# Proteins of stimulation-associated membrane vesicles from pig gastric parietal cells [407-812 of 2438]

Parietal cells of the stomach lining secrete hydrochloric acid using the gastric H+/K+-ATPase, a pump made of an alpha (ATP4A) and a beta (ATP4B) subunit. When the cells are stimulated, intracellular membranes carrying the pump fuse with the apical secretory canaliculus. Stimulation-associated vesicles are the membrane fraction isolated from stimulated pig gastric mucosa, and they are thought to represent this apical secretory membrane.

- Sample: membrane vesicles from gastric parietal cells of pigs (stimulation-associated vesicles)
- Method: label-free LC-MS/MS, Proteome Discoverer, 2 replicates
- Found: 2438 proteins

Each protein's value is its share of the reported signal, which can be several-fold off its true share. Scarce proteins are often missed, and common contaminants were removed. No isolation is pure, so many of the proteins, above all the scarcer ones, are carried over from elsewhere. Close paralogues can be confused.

Symbol,Name,Amount (%)
CPD,Carboxypeptidase D,0.02
EPCAM,Epithelial cell adhesion molecule,0.02
NDUFB11,"NADH dehydrogenase [ubiquinone] 1 beta subcomplex subunit 11, mitochondrial",0.02
ITGA5,Integrin alpha-5,0.02
CYFIP1,Cytoplasmic FMR1-interacting protein,0.02
ITGB6,Integrin beta-6,0.02
BCAM,Basal cell adhesion molecule,0.02
TMEM63A,CSC1-like protein 1,0.02
GFPT1,Glutamine--fructose-6-phosphate aminotransferase [isomerizing] 1,0.02
CD163,Scavenger receptor cysteine-rich type 1 protein M130,0.02
PRXL2A,Peroxiredoxin-like 2A,0.02
TMSB4,Thymosin beta-4,0.02
NDUFA13,NADH dehydrogenase [ubiquinone] 1 alpha subcomplex subunit 13,0.019
MT-ATP8,ATP synthase F(0) complex subunit 8,0.019
CAPN5,Calpain-5,0.019
CPM,Carboxypeptidase M,0.019
TOMM70,Mitochondrial import receptor subunit TOM70,0.019
UNC13D,Protein unc-13 homolog D,0.019
RPL6,Large ribosomal subunit protein eL6,0.019
LGALS1,Galectin,0.019
COX7A2,"Cytochrome c oxidase subunit 7A2, mitochondrial",0.019
LA-DRB-d,"HLA class II histocompatibility antigen, DRB1-4 beta chain isoform X2",0.019
SLC1A5,Amino acid transporter,0.019
TSPAN15,Tetraspanin-15,0.019
PDIA4,Protein disulfide-isomerase,0.019
TUBA4A,Tubulin alpha 4a,0.019
SPTAN1,"Spectrin alpha, non-erythrocytic 1",0.018
TGM2,Protein-glutamine gamma-glutamyltransferase 2,0.018
CTSD,Cathepsin D,0.018
TPM3,Tropomyosin alpha-4 chain,0.018
MYL6,Myosin light chain 6,0.018
IQGAP1,Ras GTPase-activating-like protein IQGAP1,0.018
KRT19,"Keratin, type I cytoskeletal 19",0.018
B2M,Beta-2-microglobulin,0.018
RAP1B,small monomeric GTPase,0.018
OPA1,"Dynamin-like GTPase OPA1, mitochondrial",0.018
RPL12,Large ribosomal subunit protein uL11,0.018
SACM1L,Phosphatidylinositol-3-phosphatase SAC1,0.018
RPL7A,60S ribosomal protein L7a,0.018
NCKAP1,Nck-associated protein 1,0.018
CRYZ,Quinone oxidoreductase,0.018
HNRNPK,Heterogeneous nuclear ribonucleoprotein K,0.018
ENPP1,Ectonucleotide pyrophosphatase/phosphodiesterase family member 1,0.018
RPL4,Large ribosomal subunit protein uL4,0.017
SELENBP1,Methanethiol oxidase,0.017
PCYOX1,Prenylcysteine oxidase 1,0.017
NDUFB8,"NADH dehydrogenase [ubiquinone] 1 beta subcomplex subunit 8, mitochondrial",0.017
RPS15A,Small ribosomal subunit protein uS8,0.017
SLC38A10,Solute carrier family 38 member 10,0.017
PLSCR1,Phospholipid scramblase,0.017
NDUFB4,NADH dehydrogenase [ubiquinone] 1 beta subcomplex subunit 4,0.017
ZFPL1,Zinc finger protein-like 1,0.017
RABAC1,PRA1 family protein,0.017
EHD1,EH domain-containing protein 1,0.017
GOLGA7,Golgin subfamily A member 7,0.017
NAPA,NSF attachment protein alpha,0.017
TLN1,Talin 1,0.017
A1BG,Alpha-1-B glycoprotein,0.017
ATP5MF,"ATP synthase F(0) complex subunit f, mitochondrial",0.017
A0A286ZNZ8,Non-specific serine/threonine protein kinase,0.017
TJP1,Zona occludens protein 1,0.017
MTCH1,Mitochondrial carrier homolog 1,0.017
GKN2,Gastrokine-2,0.017
ABCC1,Multidrug resistance-associated protein 1,0.017
GALNT1,Polypeptide N-acetylgalactosaminyltransferase,0.017
PGRMC1,Membrane-associated progesterone receptor component 1,0.017
LDHA,L-lactate dehydrogenase,0.017
RPS2,Small ribosomal subunit protein uS5,0.016
ACTR3,Actin related protein 3,0.016
ANK3,Ankyrin 3,0.016
SAMM50,Sorting and assembly machinery component 50 homolog,0.016
TMEM30A,Cell cycle control protein,0.016
FHL1,Four and a half LIM domains protein 1,0.016
YKT6,Synaptobrevin homolog YKT6,0.016
LAMP2,Lysosome-associated membrane glycoprotein 2,0.016
SFXN3,Sidoreflexin,0.016
IGF2R,Cation-independent mannose-6-phosphate receptor,0.016
MGAT1,"Alpha-1,3-mannosyl-glycoprotein 2-beta-N-acetylglucosaminyltransferase",0.016
RPS3,Small ribosomal subunit protein uS3,0.016
PTPRF,Receptor-type tyrosine-protein phosphatase F,0.016
EGFR,Receptor protein-tyrosine kinase,0.016
KRT8,"Keratin, type II cytoskeletal 8",0.016
YIPF3,Protein YIPF3,0.016
VDAC3,Non-selective voltage-gated ion channel VDAC3,0.016
ALDH3A2,Aldehyde dehydrogenase family 3 member A2,0.015
CAV1,Caveolin-1,0.015
YIPF4,Protein YIPF,0.015
STIP1,Stress-induced-phosphoprotein 1,0.015
GMDS,"GDP-mannose 4,6 dehydratase",0.015
RPL7,Large ribosomal subunit protein uL30,0.015
NDUFC2,NADH dehydrogenase [ubiquinone] 1 subunit C2,0.015
RDX,Radixin,0.015
PSAP,Prosaposin,0.015
HADHB,"Trifunctional enzyme subunit beta, mitochondrial",0.015
ACO2,"Aconitate hydratase, mitochondrial",0.015
INSR,Tyrosine-protein kinase receptor,0.015
RTN4,Reticulon,0.015
GCNT4,Glucosaminyl (N-acetyl) transferase 4,0.015
HRAS,small monomeric GTPase,0.015
RAN,GTP-binding nuclear protein Ran,0.015
IGSF3,Immunoglobulin superfamily member 3,0.015
TMED7,Transmembrane emp24 domain-containing protein 7,0.014
M6PR,Cation-dependent mannose-6-phosphate receptor,0.014
AKR1A1,Aldo-keto reductase family 1 member A1,0.014
HPX,Hemopexin,0.014
CD36,Platelet glycoprotein 4,0.014
PPP3CA,Serine/threonine-protein phosphatase,0.014
PLP2,Proteolipid protein 2,0.014
RPL3,Large ribosomal subunit protein uL3,0.014
GALNT5,Polypeptide N-acetylgalactosaminyltransferase,0.014
PRDX4,thioredoxin-dependent peroxiredoxin,0.014
CDCP1,CUB domain containing protein 1,0.014
MSN,Moesin,0.014
PRKCD,protein kinase C,0.014
SMG1,SMG1 nonsense mediated mRNA decay associated PI3K related kinase,0.014
LOC100622246,Carbonyl reductase (NADPH),0.014
EPRS1,Bifunctional glutamate/proline--tRNA ligase,0.014
TSPAN13,Tetraspanin-13,0.014
RPLP0,Large ribosomal subunit protein uL10,0.014
ARHGAP1,Rho GTPase activating protein 1,0.014
UBA1,Ubiquitin-like modifier-activating enzyme 1,0.014
SSR1,Translocon-associated protein subunit alpha,0.014
PLVAP,Plasmalemma vesicle associated protein,0.014
MFSD4A,Major facilitator superfamily domain containing 4A,0.014
AP1G1,AP-1 complex subunit gamma,0.014
CANT1,Soluble calcium-activated nucleotidase 1,0.013
RHOB,RHOB,0.013
GPX4,Phospholipid hydroperoxide glutathione peroxidase,0.013
CAMK2D,Calcium/calmodulin-dependent protein kinase type II subunit delta,0.013
CUX1,Protein CASP,0.013
LOC100513601,Ig-like domain-containing protein,0.013
PRDX6,Peroxiredoxin-6,0.013
YWHAQ,14-3-3 protein theta,0.013
RPS25,40S ribosomal protein S25,0.013
RAB5B,"RAB5B, member RAS onco family",0.013
RPS4X,40S ribosomal protein S4,0.013
PTPRA,Receptor-type tyrosine-protein phosphatase alpha,0.013
NDUFB9,NADH dehydrogenase [ubiquinone] 1 beta subcomplex subunit 9,0.013
SIGIRR,Single Ig and TIR domain containing,0.013
ENTPD1,Ectonucleoside triphosphate diphosphohydrolase 1,0.013
PGB,Pepsin B,0.013
C3,Complement C3,0.013
TMED4,Transmembrane p24 trafficking protein 4,0.013
RPL10A,Ribosomal protein,0.013
LAMTOR1,Ragulator complex protein LAMTOR1,0.013
ERP29,Endoplasmic reticulum resident protein 29,0.012
RTN3,Reticulon,0.012
MYO1C,Unconventional myosin-Ic,0.012
ADH5,S-(hydroxymethyl)glutathione dehydrogenase,0.012
PGM1,Phosphoglucomutase-1,0.012
IGF1R,Tyrosine-protein kinase receptor,0.012
HNRNPA2B1,Heterogeneous nuclear ribonucleoproteins A2/B1,0.012
LOC106510200,Glutathione S-transferase,0.012
GCA,Grancalcin,0.012
SRC,Tyrosine-protein kinase,0.012
GPD2,Glycerol-3-phosphate dehydrogenase,0.012
COPB1,Coatomer subunit beta,0.012
SLA-DRA1,MHC class II DR-alpha,0.012
NDUFA7,NADH dehydrogenase [ubiquinone] 1 alpha subcomplex subunit 7,0.012
RDH11,NADP-retinol dehydrogenase,0.012
CLIC1,Chloride intracellular channel protein,0.012
RPL14,Large ribosomal subunit protein eL14,0.012
DYNLL2,Dynein light chain,0.012
RAP2A,Ras-related protein Rap-2,0.012
COX7A2L,"Cytochrome c oxidase subunit 7A2-like, mitochondrial",0.012
SRPRB,Signal recognition particle receptor subunit beta,0.012
GOSR1,Golgi SNAP receptor complex member 1,0.012
TMEM19,Ras-related protein Rab-21,0.012
NPEPPS,Aminopeptidase,0.012
CYP20A1,Cytochrome P450 family 20 subfamily A member 1,0.012
PYGB,"Alpha-1,4 glucan phosphorylase",0.012
MICOS13,MICOS complex subunit MIC13,0.012
SCFD1,Sec1 family domain-containing protein 1,0.012
NDUFA2,NADH dehydrogenase [ubiquinone] 1 alpha subcomplex subunit 2,0.012
CARMIL1,Capping protein regulator and myosin 1 linker 1,0.012
ICAM2,Intercellular adhesion molecule 2,0.012
A2M,Alpha-2-macroglobulin,0.012
LAMP1,Lysosome-associated membrane glycoprotein 1,0.012
ATP2B4,Calcium-transporting ATPase,0.011
ITGA3,Integrin alpha-3,0.011
AP1M2,AP-1 complex subunit mu-2,0.011
FUT1,"Galactoside alpha-(1,2)-fucosyltransferase 1",0.011
CD151,Tetraspanin,0.011
AHCYL1,Adenosylhomocysteinase like 1,0.011
EIF5A,Translation initiation factor 5A C-terminal domain-containing protein,0.011
NDUFS5,NADH dehydrogenase [ubiquinone] iron-sulfur protein 5,0.011
TRPM4,Transient receptor potential cation channel subfamily M member 4,0.011
SLC2A4,"Solute carrier family 2, facilitated glucose transporter member 4",0.011
PPP2R1A,Serine/threonine-protein phosphatase 2A 65 kDa regulatory subunit A alpha isoform,0.011
A0A075B7I9,Ig-like domain-containing protein,0.011
NDUFB3,NADH dehydrogenase [ubiquinone] 1 beta subcomplex subunit 3,0.011
GDA,Guanine deaminase,0.011
SEC24C,"SEC24 homolog C, COPII coat complex component",0.011
STT3B,Dolichyl-diphosphooligosaccharide--protein glycosyltransferase subunit STT3B,0.011
DDAH2,"DDAH family member 2, ADMA-independent",0.011
EHD4,EH domain containing 4,0.011
MGAT4A,"Alpha-1,3-mannosyl-glycoprotein 4-beta-N-acetylglucosaminyltransferase A",0.011
CCT8,T-complex protein 1 subunit theta,0.011
VAPA,Vesicle-associated membrane protein-associated protein A,0.011
PGRMC2,Membrane-associated progesterone receptor component 1,0.011
SERPINH1,Serpin H1,0.011
NDUFB7,NADH dehydrogenase [ubiquinone] 1 beta subcomplex subunit 7,0.011
CAND1,Cullin associated and neddylation dissociated 1,0.011
GSTO1,Glutathione S-transferase omega-1,0.011
HMGB1,High mobility group protein B1,0.011
SURF4,Surfeit locus protein 4,0.011
CMPK1,UMP-CMP kinase,0.011
RPS11,Small ribosomal subunit protein uS17,0.011
RPL10,Ribosomal protein L10,0.011
SNAP29,Synaptosomal-associated protein 29,0.011
SYTL1,Synaptotagmin-like protein 1,0.011
DNM2,Dynamin-2,0.011
RPL23A,Large ribosomal subunit protein uL23,0.01
CYB5A,Cytochrome b5,0.01
NDUFB5,"NADH dehydrogenase [ubiquinone] 1 beta subcomplex subunit 5, mitochondrial",0.01
CISD2,CDGSH iron-sulfur domain-containing protein 2,0.01
CCT4,T-complex protein 1 subunit delta,0.01
PSME1,Proteasome activator complex subunit 1,0.01
MT-ND5,NADH-ubiquinone oxidoreductase chain 5,0.01
LETM1,Mitochondrial proton/calcium exchanger protein,0.01
VPS35,Vacuolar protein sorting-associated protein 35,0.01
SCAMP4,Secretory carrier-associated membrane protein,0.01
DAD1,Dolichyl-diphosphooligosaccharide--protein glycosyltransferase subunit DAD1,0.01
COPG1,Coatomer subunit gamma,0.01
RPS19,Small ribosomal subunit protein eS19,0.01
ARFRP1,ADP-ribosylation factor-related protein 1,0.01
LNPEP,Leucyl-cystinyl aminopeptidase,0.01
GOT2,Aspartate aminotransferase,0.01
RIDA,2-iminobutanoate/2-iminopropanoate deaminase,0.01
GALNT10,Polypeptide N-acetylgalactosaminyltransferase,0.01
ARHGDIA,Rho GDP-dissociation inhibitor 1,0.01
COBLL1,Cordon-bleu WH2 repeat protein like 1,0.01
CYB5R1,cytochrome-b5 reductase,0.01
NHERF2,Na(+)/H(+) exchange regulatory cofactor NHE-RF,0.01
SFXN1,Sideroflexin-1,0.01
CAPZB,F-actin-capping protein subunit beta,0.0099
ATP2C1,Calcium-transporting ATPase,0.0099
APLP2,Amyloid beta precursor like protein 2,0.0099
ERBIN,Erbin,0.0098
CMTM4,CKLF like MARVEL transmembrane domain containing 4,0.0098
SPCS2,Signal peptidase complex subunit 2,0.0098
COPB2,Coatomer subunit beta',0.0097
RPL8,Large ribosomal subunit protein uL2,0.0097
APOO,MICOS complex subunit,0.0097
CORO1B,Coronin,0.0097
RAB25,Ras-related protein Rab-25,0.0097
MLEC,Malectin,0.0097
EPB41L1,Protein 4.1,0.0097
RAP1GAP,RAP1 GTPase activating protein,0.0097
STX5,Syntaxin-5,0.0096
SLA-DQB,"HLA class II histocompatibility antigen, DQ beta 1 chain isoform 1",0.0096
RPL27,Large ribosomal subunit protein eL27,0.0096
AQP4,Aquaporin-4,0.0096
EHD2,EH domain containing 2,0.0096
CSRP1,Cysteine and glycine-rich protein 1,0.0095
RPS27,40S ribosomal protein S27,0.0095
SEC61A1,SEC61 translocon subunit alpha 1,0.0095
MGST2,Microsomal glutathione S-transferase 2,0.0095
TMT1A,Thiol methyltransferase 1A,0.0095
EEF1G,Elongation factor 1-gamma,0.0094
RPL18A,Large ribosomal subunit protein eL20,0.0094
C7H6orf132,Chromosome 7 C6orf132 homolog,0.0094
MAP4,Microtubule-associated protein,0.0094
SMIM1,Small integral membrane protein 1 (Vel blood group),0.0093
SEC23B,Protein transport protein SEC23,0.0093
RPL18,Large ribosomal subunit protein eL18,0.0093
MYADM,Myeloid associated differentiation marker,0.0092
NARS1,"Asparagine--tRNA ligase, cytoplasmic",0.0092
ATP6V0A2,V-type proton ATPase subunit a,0.0092
GPR107,G protein-coupled receptor 107,0.0091
DHRS7,Dehydrogenase/reductase 7,0.0091
MPC2,Mitochondrial pyruvate carrier,0.0091
ARPC3,Actin-related protein 2/3 complex subunit 3,0.0091
MPP7,MAGUK p55 scaffold protein 7,0.009
LRRC57,Leucine-rich repeat-containing protein 57,0.0089
TMX2,Thioredoxin-related transmembrane protein 2,0.0089
TMED2,Transmembrane p24 trafficking protein 2,0.0089
RPL22,Large ribosomal subunit protein eL22,0.0089
SNTB2,Beta-2-syntrophin,0.0088
LRRC1,Leucine-rich repeat-containing protein 1,0.0088
CHMP4B,Charged multivesicular body protein 4B,0.0088
AHCY,Adenosylhomocysteinase,0.0087
RPS20,Small ribosomal subunit protein uS10,0.0087
KRT18,Keratin 18,0.0087
RAB11B,small monomeric GTPase,0.0087
FARSB,Phenylalanine--tRNA ligase beta subunit,0.0087
RPL13A,Large ribosomal subunit protein uL13,0.0087
FUT2,"Galactoside alpha-(1,2)-fucosyltransferase 2",0.0087
CHGA,Chromogranin-A,0.0087
ARF4,ADP ribosylation factor 4,0.0086
PTPRC,Receptor-type tyrosine-protein phosphatase C,0.0086
B4GALNT3,"Beta-1,4-N-acetylgalactosaminyltransferase",0.0086
ESYT1,Extended synaptotagmin-1,0.0086
DTNA,Dystrobrevin,0.0085
SND1,Staphylococcal nuclease domain-containing protein,0.0085
AK2,"Adenylate kinase 2, mitochondrial",0.0085
TMEM30B,Cell cycle control protein,0.0085
GLCE,heparosan-N-sulfate-glucuronate 5-epimerase,0.0085
EIF4A1,RNA helicase,0.0084
SLC35A1,CMP-sialic acid transporter isoform X1,0.0084
EEPD1,Endonuclease/exonuclease/phosphatase family domain-containing protein 1,0.0084
RPL24,Large ribosomal subunit protein eL24,0.0084
NDUFA9,"NADH dehydrogenase [ubiquinone] 1 alpha subcomplex subunit 9, mitochondrial",0.0084
RPL17,Large ribosomal subunit protein uL22,0.0084
ACLY,ATP-citrate synthase,0.0083
HS2ST1,Heparan sulfate 2-O-sulfotransferase 1,0.0083
MAGT1,Dolichyl-diphosphooligosaccharide--protein glycosyltransferase subunit MAGT1,0.0083
AKR1C8,Aldo-keto reductase,0.0082
ERP44,Endoplasmic reticulum resident protein 44,0.0082
ITGB2,Integrin beta,0.0082
SLC35A2,Solute carrier family 35 member A2,0.0081
ARPC2,Arp2/3 complex 34 kDa subunit,0.0081
SARS1,"Serine--tRNA ligase, cytoplasmic",0.008
B3GAT3,Galactosylgalactosylxylosylprotein 3-beta-glucuronosyltransferase,0.008
MPZL1,Myelin protein zero like 1,0.008
CS,"Citrate synthase, mitochondrial",0.0079
RPS10,Small ribosomal subunit protein eS10,0.0079
GPA33,Cell surface A33 antigen,0.0079
YWHAG,Tyrosine 3-monooxygenase/tryptophan 5-monooxygenase activation protein gamma,0.0079
TPT1,Translationally-controlled tumor protein,0.0079
RAB3B,small monomeric GTPase,0.0079
HSD17B12,Very-long-chain 3-oxoacyl-CoA reductase,0.0079
CD82,Tetraspanin,0.0079
CD59,CD59 glycoprotein,0.0078
TCIRG1,V-type proton ATPase subunit a,0.0078
IARS1,"Isoleucine--tRNA ligase, cytoplasmic",0.0078
IDH1,Isocitrate dehydrogenase,0.0078
FA2H,Fatty acid 2-hydroxylase,0.0077
YARS1,Tyrosine--tRNA ligase,0.0077
TTLL3,Actin-related protein 2/3 complex subunit 4,0.0077
TPD52,Tumor protein D52,0.0077
EPB41,Protein 4.1,0.0077
SERINC3,Serine incorporator 3,0.0077
CCT7,T-complex protein 1 subunit eta,0.0077
NDUFS1,"NADH-ubiquinone oxidoreductase 75 kDa subunit, mitochondrial",0.0076
PRKAG1,5'-AMP-activated protein kinase subunit gamma-1,0.0076
SORL1,Sortilin-related receptor,0.0076
FAM234A,Protein FAM234A,0.0076
PTBP1,Polypyrimidine tract-binding protein 1,0.0076
SDCBP,Syndecan binding protein,0.0075
PLS3,Plastin-3,0.0075
RPS14,Small ribosomal subunit protein uS11,0.0075
GMPR2,GMP reductase,0.0074
GPR108,G protein-coupled receptor 108,0.0074
NUCB1,Nucleobindin-1,0.0074
ARCN1,Coatomer subunit delta,0.0074
COX7C,"Cytochrome c oxidase subunit 7C, mitochondrial",0.0074
RPL15,Ribosomal protein L15,0.0074
DSTN,"Destrin, actin depolymerizing factor",0.0074
RPL27A,Large ribosomal subunit protein uL15,0.0074
GARS1,Glycine--tRNA ligase,0.0074
TM4SF1,Transmembrane 4 L six family member 1,0.0074
SEC31A,Protein transport protein Sec31A,0.0073
COMT,Catechol O-methyltransferase,0.0073
PACSIN3,Protein kinase C and casein kinase substrate in neurons 3,0.0073
MUC5AC,"Mucin 5AC, oligomeric mucus/gel-forming",0.0073
ORM1,Alpha-1-acid glycoprotein,0.0073
RPL23,Large ribosomal subunit protein uL14,0.0073
PGAP4,Post-GPI attachment to proteins GalNAc transferase 4,0.0073
FXYD3,FXYD domain-containing ion transport regulator,0.0073
TCP1,T-complex protein 1 subunit alpha,0.0073
ARL8A,ADP ribosylation factor like GTPase 8A,0.0073
RPS8,40S ribosomal protein S8,0.0072
POMGNT1,"Protein O-linked-mannose beta-1,2-N-acetylglucosaminyltransferase",0.0072
UBE2V1,Ubiquitin conjugating enzyme E2 V1,0.0072
RAB5A,Ras-related protein Rab-5A,0.0072
TFG,Trafficking from ER to golgi regulator,0.0072
SDHC,"Succinate dehydrogenase cytochrome b560 subunit, mitochondrial",0.0072
HNRNPU,Heterogeneous nuclear ribonucleoprotein U,0.0072
POR,NADPH--cytochrome P450 reductase,0.0072
CNN3,Calponin,0.0072
LAP3,Cytosol aminopeptidase,0.0072
GDI1,Rab GDP dissociation inhibitor,0.0071
KIF13B,Kinesin-like protein,0.0071
SEC62,Translocation protein SEC62,0.0071
P2RX4,P2X purinoceptor,0.007
RPS3A,Small ribosomal subunit protein eS1,0.007
GNG5,Guanine nucleotide-binding protein subunit gamma,0.007
DAG1,Dystroglycan 1,0.007
FAAH,Fatty-acid amide hydrolase 1,0.007
HP,Haptoglobin,0.007
DECR1,"2,4-dienoyl-CoA reductase [(3E)-enoyl-CoA-producing], mitochondrial",0.0069
CD44,CD44 antigen,0.0068
LGALS9,Galectin,0.0068
RPS9,Small ribosomal subunit protein uS4,0.0068
PDCD6,Programmed cell death protein 6,0.0068
HNRNPM,Heterogeneous nuclear ribonucleoprotein M,0.0068
SLC44A3,Choline transporter-like protein,0.0067
SLC25A20,Mitochondrial carnitine/acylcarnitine carrier protein,0.0067
SEPTIN7,Septin,0.0067
DARS1,"Aspartate--tRNA ligase, cytoplasmic",0.0067
MPC1,Mitochondrial pyruvate carrier,0.0067
SLC25A12,Solute carrier family 25 member 12,0.0067
TMX1,Thioredoxin-related transmembrane protein 1,0.0066
PFKM,ATP-dependent 6-phosphofructokinase,0.0066
MAPK1,Mitogen-activated protein kinase,0.0066
KCNJ13,Inward rectifier potassium channel 13,0.0066
NDUFB6,NADH dehydrogenase [ubiquinone] 1 beta subcomplex subunit 6,0.0066
ATP5IF1,"ATPase inhibitor, mitochondrial",0.0066
DSG2,Desmoglein 2,0.0066
CAT,Catalase,0.0066
ACSL3,long-chain-fatty-acid--CoA ligase,0.0066
ATP9A,Phospholipid-transporting ATPase,0.0065
HM13,Histocompatibility minor 13,0.0065
PMM2,Phosphomannomutase,0.0065
NDRG2,Protein NDRG2,0.0065